== Equus caballus CHMP6 (Charged multivesicular body protein 6) ==

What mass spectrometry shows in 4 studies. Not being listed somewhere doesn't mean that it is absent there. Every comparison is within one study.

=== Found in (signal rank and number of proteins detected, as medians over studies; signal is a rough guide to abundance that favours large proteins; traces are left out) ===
- superficial digital flexor tendon: #1800 of 4600 (1 study)
- articular cartilage: #1800 of 3000 (1 study)
- left ventricle: #2300 of 4500 (1 study)
- right atrium: #2400 of 4800 (1 study)
- left atrium: #2400 of 4500 (1 study)
- right ventricle: #2400 of 4600 (1 study)
- myofibroblasts: #2100 of 3200 (1 study)
- common digital extensor tendon: #2300 of 3800 (1 study)
- deep digital flexor tendon: #2400 of 3900 (1 study)

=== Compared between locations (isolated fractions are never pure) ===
- superficial digital flexor tendon vs common digital extensor tendon — Equus caballus — 1.6× higher (n=19)